**Saccharomyces cerevisiae SAGA complex/transcription factor TFIID complex subunit TAF12 (TAF12)**

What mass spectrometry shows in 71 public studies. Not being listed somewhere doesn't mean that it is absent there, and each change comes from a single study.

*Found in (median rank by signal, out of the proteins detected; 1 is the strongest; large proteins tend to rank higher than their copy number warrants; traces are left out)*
• cultured cells: #1400 of 3400 (60 studies, middle half 1200 to 1600)
• meiotic cells: #1700 of 2600 (1 study)

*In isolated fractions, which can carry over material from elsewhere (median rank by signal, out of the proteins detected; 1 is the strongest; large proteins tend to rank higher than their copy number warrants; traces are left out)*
• cultured cells, chromatin: #220 of 4300 (2 studies, 100 to 340)
• cultured cells, vacuoles: #560 of 2000 (1 study)

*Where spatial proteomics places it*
• nucleus: yeast cells

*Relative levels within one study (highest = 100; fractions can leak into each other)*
• fractions of cultured cells: crude membranes 100, whole 84, ER membranes, Rtn1 immunoisolation 50, carbonate-washed membranes 34
• fractions of cultured cells: 30 kDa filter retentate 100, 50 kDa filter retentate 65, 100 kDa filter retentate 32
• fractions of cultured cells: 24,000 g pellet 100, 1,000 g pellet 95, 12,000 g pellet 88, 3,000 g pellet 83, down to cytosol 10

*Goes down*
• nitrogen limitation (C/N 50) vs carbon limitation [Saccharomyces cerevisiae chemostat cultures at dilution rate 0.2 per hour]: 1.5x (n=2)
• Zeocin vs untreated, in wild-type cells [chromatin fraction of alpha-factor G1-arrested Saccharomyces cerevisiae cells]: 3.2x (n=3)
• desiccated and rehydrated soluble fraction vs total lysate [clarified lysate of Saccharomyces cerevisiae BY4742 cells from log-phase culture]: 1.6x (n=3)
• ethanol vs glucose as carbon source, wild type [Saccharomyces cerevisiae cells]: 1.8x (n=4)

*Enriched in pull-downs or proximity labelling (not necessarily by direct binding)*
• Hsf1 pull-down vs negative control, both after heat shock [immunoprecipitates from Saccharomyces cerevisiae cells]: quantified only in Hsf1 heat shock (n=3)
• Taf2-Flag pull-down vs untagged strain [anti-FLAG pull-downs from Saccharomyces cerevisiae cells]: 1800x (n=3)
• Taf2ΔC1261-Flag pull-down vs untagged strain [anti-FLAG pull-downs from Saccharomyces cerevisiae cells]: 1300x (n=3)

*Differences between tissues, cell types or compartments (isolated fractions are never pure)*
• Elo3-isolated ER membranes vs whole cell lysate [Saccharomyces cerevisiae cells expressing Elo3 bait grown in SCD complete medium]: 1.4x lower (n=3)
• Rtn1-isolated ER membranes vs whole cell lysate [Saccharomyces cerevisiae cells expressing Rtn1 bait grown in SCD complete medium]: 1.4x lower (n=3)

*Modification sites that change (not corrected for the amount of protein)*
• S286 phosphorylation (Q03761): heat shock vs exponential growth, both untreated [Saccharomyces cerevisiae cells grown in SD medium]: 6.5x lower (n=3)
• S325 phosphorylation (Q03761): nitrogen starvation vs exponential growth, wild type [Saccharomyces cerevisiae wild-type cells grown in synthetic dextrose complete medium]: 1.5x lower (n=6)
• S494 phosphorylation (Q03761): nocodazole mitotic arrest (90 min) vs early S-phase (30 min) after release from G1 [W303 Saccharomyces cerevisiae cells synchronized in G1 with alpha factor and released]: 1.9x lower (n=3)
• T141 phosphorylation (Q03761): rapamycin for 1 h vs untreated, in npr1 deletion cells [Saccharomyces cerevisiae cells grown in synthetic dextrose complete medium]: 2.4x higher (n=3)
• T141 phosphorylation (Q03761): nitrogen starvation vs exponential growth, wild type [Saccharomyces cerevisiae wild-type cells grown in synthetic dextrose complete medium]: 2x higher (n=6)
• T372 phosphorylation (Q03761): rapamycin for 1 h vs untreated, in npr1 deletion cells [Saccharomyces cerevisiae cells grown in synthetic dextrose complete medium]: 1.6x higher (n=3)